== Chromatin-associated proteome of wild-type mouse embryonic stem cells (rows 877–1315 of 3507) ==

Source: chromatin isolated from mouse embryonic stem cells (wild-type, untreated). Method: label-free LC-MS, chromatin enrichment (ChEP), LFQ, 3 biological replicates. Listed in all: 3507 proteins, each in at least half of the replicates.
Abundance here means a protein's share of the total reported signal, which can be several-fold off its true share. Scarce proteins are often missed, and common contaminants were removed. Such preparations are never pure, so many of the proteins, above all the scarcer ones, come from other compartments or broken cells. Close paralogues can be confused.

- Esco2 — 0.019%, usual location: nucleus and chromosome
- Sec31a — 0.018%, usual location: cytoplasm and cytoplasmic vesicle
- Taldo1 — 0.018%, usual location: nucleus and cytoplasm
- Taf6 — 0.018%, usual location: nucleus
- Rps18 — 0.018%, usual location: cytoplasm
- Sap130 — 0.018%, usual location: nucleus
- Zranb2 — 0.018%, usual location: nucleus
- Pdia3 — 0.018%, usual location: endoplasmic reticulum and melanosome
- Fam50a — 0.018%, usual location: nucleus
- Mtf2 — 0.018%, usual location: nucleus
- Enox1 — 0.018%, usual location: cell membrane and secreted
- Ints6 — 0.018%, usual location: nucleus and chromosome
- Zc3h13 — 0.018%, usual location: nucleus and nucleoplasm
- Phc1 — 0.018%, usual location: nucleus
- Copa — 0.018%, usual location: cytoplasm and Golgi
- Ptpn2 — 0.018%, usual location: endoplasmic reticulum and nucleus
- St13 — 0.018%, usual location: cytoplasm
- Srfbp1 — 0.018%, usual location: cytoplasm and perinuclear region
- Polr2e — 0.018%, usual location: nucleus and nucleolus
- Isg20l2 — 0.018%, usual location: nucleus and nucleolus
- Rpl27a — 0.018%, usual location: cytoplasm
- Pcnt — 0.018%, usual location: cytoplasm and cytoskeleton
- Rprd2 — 0.018%
- Elac2 — 0.018%, usual location: mitochondrion and nucleus
- Emd — 0.018%, usual location: nucleus
- Cdc37 — 0.018%, usual location: cytoplasm
- Nsa2 — 0.018%, usual location: nucleus and nucleolus
- Dnajc9 — 0.018%, usual location: nucleus and cytoplasm
- Paxbp1 — 0.018%, usual location: nucleus
- Actc1/Acta2/Actg2/… — 0.018%, usual location: cytoplasm and cytoskeleton
- Wtap — 0.018%, usual location: nucleus and nucleoplasm
- Rpl12 — 0.018%, usual location: cytoplasm
- Mettl3 — 0.018%, usual location: nucleus and cytoplasm
- Ppih — 0.018%, usual location: nucleus and cytoplasm
- Nsun5 — 0.018%, usual location: nucleus and nucleolus
- Zfp292 — 0.018%, usual location: nucleus
- Sde2 — 0.018%, usual location: nucleus and cytoplasm
- Ube2m — 0.018%
- Nol7 — 0.018%, usual location: nucleus and nucleolus
- Hspg2 — 0.018%
- Bud31 — 0.018%, usual location: nucleus
- Xrcc1 — 0.018%, usual location: nucleus and chromosome
- Pola2 — 0.017%, usual location: nucleus
- Atic — 0.017%, usual location: cytoplasm and cytosol
- Cul3 — 0.017%, usual location: nucleus and Golgi
- Ppp1cb — 0.017%, usual location: cytoplasm and nucleus
- Imp3 — 0.017%, usual location: nucleus and nucleolus
- Adh5 — 0.017%, usual location: cytoplasm
- Nsfl1c — 0.017%, usual location: nucleus and Golgi
- Eef1b — 0.017%
- Afdn — 0.017%, usual location: cell junction and adherens junction
- Psmc6 — 0.017%, usual location: cytoplasm and nucleus
- Adprh — 0.017%
- Ctdp1 — 0.017%, usual location: nucleus and cytoplasm
- Seh1l — 0.017%, usual location: chromosome and centromere
- Blm — 0.017%, usual location: nucleus
- Polr1e — 0.017%, usual location: nucleus and nucleolus
- Atf7ip — 0.017%, usual location: nucleus
- Ubr7 — 0.017%
- Nup98 — 0.017%, usual location: nucleus and nuclear pore complex
- Prpf38b — 0.017%, usual location: nucleus
- Ppil4 — 0.017%, usual location: nucleus
- Pcf11 — 0.017%, usual location: nucleus
- Dppa5a/Dppa5b — 0.017%, usual location: cytoplasm
- Ythdc1 — 0.017%, usual location: nucleus
- Srm — 0.017%
- Rpl14 — 0.017%, usual location: cytoplasm
- Snrpc — 0.017%, usual location: nucleus
- Fancd2 — 0.017%, usual location: nucleus
- Actn1 — 0.017%, usual location: cytoplasm and cytoskeleton
- Rbbp6 — 0.017%, usual location: nucleus and nucleolus
- Ap2a2 — 0.017%, usual location: cell membrane and membrane
- Npepps — 0.017%, usual location: cytoplasm and cytosol
- Rnf20 — 0.017%, usual location: nucleus
- Dhx16 — 0.017%
- Tln2 — 0.017%, usual location: cytoplasm and cell junction
- Resf1 — 0.017%, usual location: nucleus
- Rpa2 — 0.017%, usual location: nucleus and pml body
- Ube2l3 — 0.016%, usual location: nucleus and cytoplasm
- Rprd1b — 0.016%, usual location: nucleus
- Ccnh — 0.016%, usual location: nucleus
- Gar1 — 0.016%, usual location: nucleus and nucleolus
- Kdm5c — 0.016%, usual location: nucleus
- Ube2c — 0.016%
- Nup37 — 0.016%, usual location: chromosome and centromere
- Rpl7 — 0.016%, usual location: cytoplasm
- Atad5 — 0.016%, usual location: nucleus
- Exosc9 — 0.016%, usual location: cytoplasm and nucleus
- Abt1 — 0.016%, usual location: nucleus and nucleolus
- Fblim1 — 0.016%, usual location: cell junction and focal adhesion
- Med17 — 0.016%, usual location: nucleus
- Glg1 — 0.016%, usual location: cell membrane and Golgi
- Setd2 — 0.016%, usual location: nucleus and chromosome
- Wrnip1 — 0.016%, usual location: nucleus and cytoplasm
- Hspbap1 — 0.016%, usual location: cytoplasm
- Pom121 — 0.016%, usual location: nucleus and nuclear pore complex
- Tial1 — 0.016%, usual location: nucleus and cytoplasm
- Morf4l2 — 0.016%, usual location: nucleus
- Ddx19a — 0.016%, usual location: cytoplasm and nucleus
- Dhx36 — 0.016%, usual location: nucleus and cytoplasm
- Myl6 — 0.016%
- Rpsa — 0.016%, usual location: cell membrane and cytoplasm
- Trmt1l — 0.016%, usual location: nucleus and nucleolus
- Hexim1 — 0.016%, usual location: nucleus and cytoplasm
- Chek1 — 0.016%, usual location: nucleus and chromosome
- Psmd1 — 0.016%
- Nusap1 — 0.016%, usual location: cytoplasm and nucleus
- Ell — 0.016%, usual location: nucleus and cajal body
- Carm1 — 0.016%, usual location: nucleus and cytoplasm
- Kdm4c — 0.016%, usual location: nucleus
- Rps6 — 0.016%, usual location: cytoplasm and nucleus
- Stmn1 — 0.016%, usual location: cytoplasm and cytoskeleton
- Arhgdia — 0.016%, usual location: cytoplasm
- Eif6 — 0.016%, usual location: cytoplasm and nucleus
- Vapa — 0.016%, usual location: endoplasmic reticulum and cell membrane
- Setx — 0.016%, usual location: nucleus and nucleoplasm
- Arid2 — 0.016%, usual location: nucleus
- Ints11 — 0.016%, usual location: nucleus and cytoplasm
- Dmap1 — 0.016%, usual location: nucleus and cytoplasm
- Terf1 — 0.016%, usual location: nucleus and chromosome
- Slx9 — 0.016%, usual location: nucleus and nucleolus
- Rbm7 — 0.016%, usual location: nucleus and nucleoplasm
- Chaf1a — 0.016%, usual location: nucleus
- Ywhag — 0.016%, usual location: cytoplasm and cytosol
- Hmgcs1 — 0.016%, usual location: cytoplasm
- IntS13 — 0.016%, usual location: nucleus and cytoplasm
- Cbr1 — 0.016%, usual location: cytoplasm
- Nelfcd — 0.015%, usual location: nucleus
- Hdlbp — 0.015%, usual location: cytoplasm and nucleus
- Leng8 — 0.015%
- Ddx20 — 0.015%, usual location: cytoplasm and nucleus
- Lasp1 — 0.015%, usual location: cytoplasm and cell cortex
- Cops2 — 0.015%, usual location: cytoplasm and nucleus
- Cbx1 — 0.015%, usual location: nucleus
- Napa — 0.015%, usual location: cell membrane
- Nars1 — 0.015%, usual location: cytoplasm
- Rpf1 — 0.015%, usual location: nucleus and nucleolus
- Nfrkb — 0.015%, usual location: nucleus
- Psmc4 — 0.015%, usual location: cytoplasm and nucleus
- Eif3c — 0.015%, usual location: cytoplasm
- Tomm34 — 0.015%, usual location: cytoplasm and mitochondrion
- Ccnk — 0.015%, usual location: nucleus
- Polr1g — 0.015%, usual location: nucleus and nucleolus
- Isy1 — 0.015%, usual location: nucleus
- Cpsf4 — 0.015%, usual location: nucleus
- Pcm1 — 0.015%, usual location: cytoplasm and cytoskeleton
- Vars1 — 0.015%
- Fxr1 — 0.015%, usual location: cytoplasm and cytoplasmic ribonucleoprotein granule
- Nub1 — 0.015%, usual location: nucleus
- Pcid2 — 0.015%, usual location: cytoplasm and nucleus
- Dbr1 — 0.015%, usual location: nucleus
- H1-0 — 0.015%, usual location: nucleus and chromosome
- Ncaph — 0.015%, usual location: nucleus and cytoplasm
- Dynll1 — 0.015%, usual location: cytoplasm and cytoskeleton
- Kif2a — 0.015%, usual location: cytoplasm and cytoskeleton
- Mybl2 — 0.015%, usual location: nucleus
- Gcc2 — 0.015%, usual location: cytoplasm and Golgi
- Cul1 — 0.015%
- Fsaf1 — 0.015%, usual location: chromosome and nucleus
- Canx — 0.015%, usual location: endoplasmic reticulum and mitochondrion
- Znf423 — 0.015%, usual location: nucleus
- Gtf3c2 — 0.015%
- Chaf1b — 0.015%, usual location: nucleus and cytoplasm
- Znf219 — 0.015%, usual location: nucleus
- Lrrc40 — 0.015%
- Otub1 — 0.015%, usual location: cytoplasm
- Ddx6 — 0.015%, usual location: cytoplasm and p-body
- Rpl17 — 0.015%, usual location: cytoplasm
- Nufip1 — 0.015%, usual location: nucleus
- Ppp1cc — 0.015%, usual location: cytoplasm and nucleus
- Psmc3 — 0.014%, usual location: cytoplasm and nucleus
- Leo1 — 0.014%, usual location: nucleus
- Prkdc — 0.014%, usual location: nucleus and nucleolus
- Hp1bp3 — 0.014%, usual location: nucleus and chromosome
- Irf2bp1 — 0.014%, usual location: nucleus
- Prim1 — 0.014%
- Kpna4 — 0.014%, usual location: cytoplasm and nucleus
- Dtymk — 0.014%
- Ckap5 — 0.014%, usual location: cytoplasm and cytoskeleton
- Mcm10 — 0.014%, usual location: nucleus
- Mlh1 — 0.014%, usual location: nucleus and chromosome
- Rpn1 — 0.014%, usual location: endoplasmic reticulum
- Ipo4 — 0.014%, usual location: cytoplasm and nucleus
- Zmym1 — 0.014%
- Strap — 0.014%, usual location: cytoplasm and nucleus
- Hpf1 — 0.014%, usual location: chromosome and nucleus
- Sgo2a — 0.014%, usual location: nucleus and chromosome
- Rbm5 — 0.014%, usual location: nucleus
- Ccnb1 — 0.014%, usual location: cytoplasm and nucleus
- Vcl — 0.014%, usual location: cell membrane and cell junction
- Kmt2b — 0.014%, usual location: nucleus
- Capzb — 0.014%, usual location: cytoplasm and cytoskeleton
- Kdm2a — 0.014%, usual location: nucleus and nucleoplasm
- Psmd3 — 0.014%
- Dppa2 — 0.014%, usual location: nucleus
- Emc8 — 0.014%, usual location: endoplasmic reticulum
- Snd1 — 0.014%, usual location: cytoplasm and nucleus
- Adk — 0.014%, usual location: nucleus and cytoplasm
- Rps16 — 0.014%, usual location: cytoplasm and nucleus
- Riox2 — 0.014%, usual location: nucleus and nucleolus
- Cwf19l1 — 0.014%
- Gcn1 — 0.014%, usual location: cytoplasm
- Rps25 — 0.014%, usual location: cytoplasm
- Cit — 0.014%, usual location: cytoplasm
- Rps19bp1 — 0.014%, usual location: nucleus and nucleolus
- Pinx1 — 0.014%, usual location: nucleus and nucleolus
- Zfp62 — 0.014%, usual location: nucleus
- Rad23b — 0.014%, usual location: nucleus and cytoplasm
- Nbn — 0.014%, usual location: nucleus and chromosome
- Senp1 — 0.014%, usual location: nucleus and cytoplasm
- Ssu72 — 0.014%, usual location: nucleus and cytoplasm
- Znf518b — 0.014%, usual location: nucleus
- Eif3d — 0.014%, usual location: cytoplasm
- Csnk2b — 0.014%, usual location: nucleus
- Ncbp3 — 0.014%, usual location: nucleus and cytoplasm
- Phax — 0.013%, usual location: nucleus and nucleoplasm
- Ppp1r12a — 0.013%, usual location: cytoplasm and cytoskeleton
- Qser1 — 0.013%, usual location: chromosome
- Pold3 — 0.013%, usual location: cytoplasm and nucleus
- Ints5 — 0.013%, usual location: nucleus and cytoplasm
- Psat1 — 0.013%
- Gemin4 — 0.013%
- Nap1l4 — 0.013%, usual location: nucleus and cytoplasm
- Adss2 — 0.013%, usual location: cytoplasm and mitochondrion
- Pnp — 0.013%, usual location: cytoplasm
- Dut — 0.013%, usual location: nucleus
- Ppp2r5d — 0.013%
- Phf6 — 0.013%, usual location: nucleus and nucleolus
- Utp11 — 0.013%, usual location: nucleus and nucleolus
- Csrp2 — 0.013%, usual location: nucleus
- Msn — 0.013%, usual location: cell membrane and cytoplasm
- Tbl1xr1 — 0.013%, usual location: nucleus
- Bclaf3 — 0.013%, usual location: mitochondrion
- Exosc3 — 0.013%, usual location: cytoplasm and nucleus
- Zfp217 — 0.013%
- Herc4 — 0.013%, usual location: cytoplasm and cytosol
- Nhp2 — 0.013%, usual location: nucleus and nucleolus
- Ube2n — 0.013%, usual location: nucleus and cytoplasm
- Dnajb6 — 0.013%, usual location: cytoplasm and perinuclear region
- Rrp8 — 0.013%, usual location: nucleus and nucleolus
- Cdk7 — 0.013%, usual location: nucleus and cytoplasm
- Zmynd8 — 0.013%
- Iws1 — 0.013%, usual location: nucleus
- Thoc6 — 0.013%, usual location: nucleus
- Usp9x — 0.013%, usual location: cytoplasm and cytosol
- Ncapd3 — 0.013%, usual location: nucleus
- Trir — 0.013%
- Rbm6 — 0.013%
- Sinhcaf — 0.013%, usual location: nucleus
- Nelfa — 0.013%, usual location: nucleus
- Cdk9 — 0.013%, usual location: nucleus and cytoplasm
- Ptma — 0.013%, usual location: nucleus
- Phf5a — 0.013%, usual location: nucleus
- Chtf18 — 0.013%, usual location: nucleus
- Acp1 — 0.013%, usual location: cytoplasm
- Arid5b — 0.013%, usual location: nucleus
- Cdk2 — 0.013%, usual location: cytoplasm and cytoskeleton
- Ercc3 — 0.013%, usual location: nucleus
- Drosha — 0.012%, usual location: nucleus and nucleolus
- Rpl31 — 0.012%, usual location: cytoplasm
- Rps12 — 0.012%, usual location: nucleus and nucleolus
- Nmd3 — 0.012%, usual location: cytoplasm and nucleus
- Ccdc86 — 0.012%, usual location: nucleus and chromosome
- Rpl26 — 0.012%, usual location: cytoplasm
- Psmd11 — 0.012%
- Zmat2 — 0.012%, usual location: nucleus
- Calm1 — 0.012%
- Ywhah — 0.012%, usual location: cytoplasm
- Nup43 — 0.012%, usual location: chromosome and centromere
- Galk1 — 0.012%
- Psmg1 — 0.012%, usual location: cytoplasm and endoplasmic reticulum
- Rbpms2 — 0.012%, usual location: cytoplasm and nucleus
- Dnajb1 — 0.012%, usual location: cytoplasm and nucleus
- Irf2bp2 — 0.012%, usual location: cytoplasm and nucleus
- Fermt2 — 0.012%, usual location: cytoplasm and cell cortex
- Smc6 — 0.012%, usual location: nucleus and chromosome
- Copb1 — 0.012%, usual location: cytoplasm and Golgi
- G3bp2 — 0.012%, usual location: cytoplasm and stress granule
- Txnrd1 — 0.012%, usual location: cytoplasm
- Rngtt — 0.012%, usual location: nucleus
- Gpatch4 — 0.012%
- Tmem214 — 0.012%, usual location: endoplasmic reticulum
- Xpo4 — 0.012%, usual location: cytoplasm and nucleus
- Mapre2 — 0.012%, usual location: cytoplasm and cytoskeleton
- Gars1 — 0.012%, usual location: cytoplasm and mitochondrion
- Phf23 — 0.012%, usual location: nucleus and cytoplasm
- Ybx1 — 0.012%, usual location: cytoplasm and nucleus
- Znf296 — 0.012%, usual location: nucleus
- Shmt1 — 0.012%, usual location: cytoplasm
- Tecr — 0.012%, usual location: endoplasmic reticulum
- Mars1 — 0.012%, usual location: cytoplasm and cytosol
- Atm — 0.012%, usual location: nucleus and cytoplasmic vesicle
- Farsa — 0.012%, usual location: cytoplasm
- Upf1 — 0.012%, usual location: cytoplasm and p-body
- Pias4 — 0.012%, usual location: nucleus and pml body
- Pus1 — 0.012%, usual location: nucleus and cytoplasm
- Nkrf — 0.012%, usual location: nucleus and nucleolus
- Skt — 0.012%, usual location: cytoplasm and cytoskeleton
- Aen — 0.012%, usual location: nucleus and nucleolus
- Psmd12 — 0.012%
- Setdb1 — 0.012%, usual location: nucleus and chromosome
- Kif5b — 0.012%, usual location: cytoplasm and cytoskeleton
- Ube2d3/Ube2d2 — 0.012%, usual location: cell membrane and endosome membrane
- Gps1 — 0.012%, usual location: cytoplasm and nucleus
- G3bp1 — 0.012%, usual location: cytoplasm and cytosol
- Gtf3c3 — 0.012%
- Znhit6 — 0.012%
- Bend3 — 0.012%, usual location: nucleus and nucleolus
- Usp14 — 0.012%, usual location: cytoplasm and cell membrane
- Dpy30 — 0.011%, usual location: nucleus and Golgi
- Gtf3c4 — 0.011%, usual location: nucleus
- Farsb — 0.011%, usual location: cytoplasm
- Nelfb — 0.011%, usual location: nucleus
- Rpl18a — 0.011%, usual location: cytoplasm
- Ilkap — 0.011%, usual location: cytoplasm
- Kpna6 — 0.011%, usual location: cytoplasm
- Kif11 — 0.011%, usual location: cytoplasm and cytoskeleton
- Sbds — 0.011%, usual location: cytoplasm and nucleus
- Nudcd1 — 0.011%, usual location: cytoplasm and nucleus
- Htatsf1 — 0.011%, usual location: nucleus and chromosome
- Elp1 — 0.011%, usual location: cytoplasm and nucleus
- Tma7 — 0.011%
- Spin1 — 0.011%, usual location: nucleus and cytoplasm
- Spen — 0.011%, usual location: nucleus
- Gabpa — 0.011%, usual location: nucleus
- Srek1 — 0.011%, usual location: nucleus
- Mdh1 — 0.011%, usual location: cytoplasm and cytosol
- Bud13 — 0.011%, usual location: nucleus
- Cep131 — 0.011%, usual location: cytoplasm and cytoskeleton
- Tars1 — 0.011%, usual location: cytoplasm
- Eif3e — 0.011%, usual location: cytoplasm and nucleus
- Taf5 — 0.011%, usual location: nucleus
- Rps20 — 0.011%, usual location: cytoplasm
- Npat — 0.011%, usual location: nucleus
- Nepro — 0.011%, usual location: nucleus and nucleolus
- Anapc1 — 0.011%
- Bzw2 — 0.011%, usual location: cytoplasm
- Ints2 — 0.011%, usual location: nucleus and cytoplasm
- Abcf2 — 0.011%
- Pafah1b1 — 0.011%, usual location: cytoplasm and cytoskeleton
- Ncapg2 — 0.011%, usual location: nucleus
- Psme3ip1 — 0.011%, usual location: nucleus
- Mad2l1 — 0.011%, usual location: nucleus and chromosome
- Fignl1 — 0.011%, usual location: nucleus and cytoplasm
- Rbbp5 — 0.011%, usual location: nucleus
- Ino80 — 0.011%, usual location: cytoplasm and nucleus
- Eps15l1 — 0.011%, usual location: cell membrane and nucleus
- Cmtr1 — 0.011%, usual location: nucleus
- Mov10 — 0.011%, usual location: cytoplasm and p-body
- Eif3b — 0.011%, usual location: cytoplasm and stress granule
- Ipo11 — 0.011%, usual location: cytoplasm and nucleus
- Glo1 — 0.011%
- Nans — 0.011%, usual location: cytoplasm
- Cmss1 — 0.011%
- Rest — 0.011%, usual location: nucleus and cytoplasm
- Znf568 — 0.011%, usual location: nucleus
- Cdc16 — 0.011%
- Pias2 — 0.011%, usual location: nucleus and pml body
- Ncor2 — 0.011%, usual location: nucleus
- Chd1l — 0.011%, usual location: nucleus and chromosome
- Cops3 — 0.011%, usual location: cytoplasm and nucleus
- Anxa7 — 0.011%
- Ppp2r1b — 0.011%
- Lamc1 — 0.011%
- Gtf3c5 — 0.011%, usual location: nucleus
- Ube3a — 0.011%, usual location: cytoplasm and nucleus
- Chek2 — 0.011%, usual location: nucleus and pml body
- Rybp — 0.011%, usual location: nucleus and cytoplasm
- Rpl19 — 0.011%, usual location: cytoplasm
- Ckap4 — 0.011%, usual location: endoplasmic reticulum and cell membrane
- Med1 — 0.011%, usual location: nucleus
- Get3 — 0.011%, usual location: cytoplasm and endoplasmic reticulum
- Phf14 — 0.011%, usual location: nucleus and chromosome
- Nudcd2 — 0.011%, usual location: chromosome and centromere
- Prdx6 — 0.011%, usual location: cytoplasm and lysosome
- Arcn1 — 0.01%, usual location: cytoplasm and Golgi
- Skic8 — 0.01%, usual location: nucleus and cytoplasm
- L3mbtl2 — 0.01%, usual location: nucleus
- Taf15 — 0.01%
- Anxa11 — 0.01%, usual location: cytoplasm and melanosome
- Pgls — 0.01%, usual location: cytoplasm
- Kars1 — 0.01%, usual location: cytoplasm and cytosol
- Atr — 0.01%
- Hjurp — 0.01%, usual location: nucleus and nucleolus
- Rpl36 — 0.01%, usual location: cytoplasm and cytosol
- Fyttd1 — 0.01%, usual location: nucleus and nucleoplasm
- Plekha7 — 0.01%, usual location: cell junction and adherens junction
- Rps17 — 0.01%, usual location: cytoplasm and nucleus
- Exosc7 — 0.01%, usual location: nucleus and nucleolus
- Sap30 — 0.01%, usual location: nucleus
- Pnkp — 0.01%, usual location: nucleus
- Rpl24 — 0.01%, usual location: cytoplasm
- Tent4b — 0.01%, usual location: nucleus and nucleolus
- Grhpr — 0.01%
- Spdl1 — 0.01%, usual location: cytoplasm and cytoskeleton
- Ccnt1 — 0.01%, usual location: nucleus
- Ung — 0.01%, usual location: mitochondrion and nucleus
- Eif3k — 0.01%, usual location: nucleus and cytoplasm
- Fiz1 — 0.01%, usual location: cytoplasm and nucleus
- Nrde2 — 0.01%, usual location: nucleus and nucleolus
- Snrpe — 0.01%, usual location: cytoplasm and cytosol
- Ass1 — 0.01%, usual location: cytoplasm and cytosol
- Grb2 — 0.01%, usual location: nucleus and cytoplasm
- Ncbp2 — 0.01%, usual location: nucleus and cytoplasm
- Nelfe — 0.01%, usual location: nucleus and chromosome
- Rrbp1 — 0.01%, usual location: endoplasmic reticulum
- Arih1 — 0.01%, usual location: cytoplasm and nucleus
- Jpt2 — 0.01%, usual location: cytoplasm and nucleus
- Pwwp3a — 0.01%, usual location: nucleus
- Ints10 — 0.01%, usual location: nucleus
- Cops4 — 0.01%, usual location: cytoplasm and nucleus
- Hnrnph3 — 0.01%
- Fkbp1a — 0.0099%, usual location: cytoplasm and cytosol
- Cecr2 — 0.0099%, usual location: nucleus
- Rpl13a — 0.0099%, usual location: cytoplasm
- Taf1 — 0.0099%, usual location: nucleus
- Knl1 — 0.0098%, usual location: nucleus and chromosome
- Mtap — 0.0098%, usual location: cytoplasm and nucleus
- Lama1 — 0.0098%, usual location: secreted and extracellular space
- Cmas — 0.0098%, usual location: nucleus
- 1810009A15Rik — 0.0098%
- N4bp1 — 0.0098%, usual location: cytoplasm and cytosol
- Ppa1 — 0.0098%, usual location: cytoplasm
- Rbm45 — 0.0098%, usual location: cytoplasm and nucleus
- Enah — 0.0097%, usual location: cytoplasm and cytoskeleton
- Kin — 0.0097%, usual location: nucleus and cytoplasm
- Pms1 — 0.0096%
- Ccnt2 — 0.0096%, usual location: cytoplasm and perinuclear region
- Eif4b — 0.0096%
- Gemin5 — 0.0096%, usual location: nucleus and nucleoplasm
- Patz1 — 0.0096%, usual location: nucleus
- Nsrp1 — 0.0095%, usual location: nucleus
- Dna2 — 0.0095%, usual location: nucleus and mitochondrion
- Polr3a — 0.0095%
- Psma7 — 0.0095%, usual location: cytoplasm and nucleus
- Myl12b/Myl9 — 0.0095%
- Daxx — 0.0095%, usual location: cytoplasm and nucleus
- Ccdc12 — 0.0095%
- Znf451 — 0.0095%, usual location: nucleus and pml body